## Mogat2 2-acylglycerol O-acyltransferase 2, Mus musculus

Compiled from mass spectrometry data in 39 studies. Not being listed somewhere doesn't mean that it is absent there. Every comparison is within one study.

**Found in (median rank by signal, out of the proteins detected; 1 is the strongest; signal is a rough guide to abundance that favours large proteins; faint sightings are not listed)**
ileum: rank 640 of 6100 (1 study)
small intestine epithelium: rank 640 of 4200 (2 studies, 430 to 850)
small intestine: rank 770 of 5200 (3 studies, 480 to 1100)
intestine: rank 1300 of 6000 (4 studies, 1200 to 1400)
jejunum: rank 1300 of 4500 (4 studies, 630 to 1600)
fetal liver HSPCs: rank 1300 of 3300 (1 study)
intestinal villus: rank 720 of 1000 (1 study)
intestinal organoids: rank 1500 of 4600 (3 studies, 1000 to 2700)
hepatoma cells: rank 2200 of 8600 (1 study)
Hoxb8-derived neutrophils: rank 1900 of 3900 (1 study)
embryo: rank 2600 of 5700 (1 study)
lung fibroblasts: rank 3000 of 7100 (1 study)
Hepa 1-6 cells: rank 2600 of 4500 (1 study)
bone marrow neutrophils: rank 2600 of 4100 (2 studies, 2400 to 2700)
blood myeloid cells: rank 3200 of 6000 (1 study)
anterior presomitic mesoderm: rank 3800 of 7500 (1 study)
visceral adipose tissue: rank 4200 of 8700 (1 study)
somites: rank 4000 of 7500 (1 study)
embryonic fibroblasts: rank 3700 of 6300 (2 studies, 2300 to 5200)
posterior presomitic mesoderm: rank 4200 of 7400 (1 study)
subcutaneous adipose tissue: rank 4900 of 8700 (1 study)
kidney: rank 4600 of 7400 (3 studies, 3700 to 7100)
gonadal white adipocytes: rank 4700 of 7600 (1 study)

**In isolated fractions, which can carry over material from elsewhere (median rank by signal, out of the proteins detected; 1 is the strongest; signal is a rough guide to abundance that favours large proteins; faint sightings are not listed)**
intestine, integral membranes: rank 93 of 1900 (1 study)
intestinal organoids, mitochondria: rank 750 of 2700 (1 study)

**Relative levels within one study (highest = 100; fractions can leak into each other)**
small intestine 100

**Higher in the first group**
mouse embryonic fibroblasts and early iPSC colonies during reprogramming with Yamanaka factors | CYLD-deficient vs wild-type, day 4 of reprogramming | quantified only in KO day 4 (n=3)
neutrophils differentiated from mouse Hoxb8 cells for 4 days vs mouse Hoxb8 cell-derived progenitors, before differentiation | day 4 neutrophils vs day 0 progenitors, control cells | quantified only in d4 control (n=3)
inguinal white adipose tissue of adult male C57BL/6J mice | high-fat diet-induced obesity vs chow-fed control | quantified only in high-fat diet (n=5)
mini-gut organoids grown from mouse Lgr5+ intestinal stem cells in Matrigel | differentiated enterocyte-like state (Wnt inhibition with IWP-2) vs crypt-like state (Wnt stimulation with CHIR99021) | 8.1x (n=3)
mini-gut organoids grown in Matrigel from mouse Lgr5+ intestinal stem cells | differentiated (Wnt inhibition, IWP-2) vs crypt-like (Wnt stimulation, CHIR99021) | 8.1x (n=3)
kidney of C57BL/6J mice | 4 weeks vs 1 week of age | 1.5x (n=10)
cytoplasmic fraction of livers from 3-month-old C57BL/6 mice | hepatocyte-specific Atg7 knockout vs control | 15x
cytoplasmic fraction of livers from 3-month-old C57BL/6 mice | hepatocyte Atg7 knockout with p62 S351A vs control | 4.3x

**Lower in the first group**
membrane fraction of bone marrow cells from INR leukemic mice cultured ex vivo | methyl beta-cyclodextrin (24 h) vs vehicle | 1.6x (n=3)
medium conditioned for 24 h by gonadal white adipose tissue adipocytes from high-fat-diet-fed mice | medium from Atg7 knockout adipocytes vs medium from wild type adipocytes, both on high-fat diet | 4.4x (n=4)
cytoplasmic fraction of livers from 3-month-old C57BL/6 mice | p62 S351A knock-in vs p62 wild type, both with hepatocyte Atg7 knockout | 4.1x
cytoplasmic fraction of livers from 3-month-old C57BL/6 mice | p62 T352A knock-in vs p62 wild type, both with hepatocyte Atg7 knockout | 10x
proximal colon of mice | treated vs untreated | 2.9x (n=8)

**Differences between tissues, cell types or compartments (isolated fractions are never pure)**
Mus musculus | villi vs crypts, both pair-fed | 8.2x higher (n=7)
Mus musculus | Lgr5-high cells vs Lgr5-low cells | 2.8x lower (n=12)
Mus musculus | epithelial cell-enriched fraction vs whole jejunum tissue | 2.6x higher (n=9)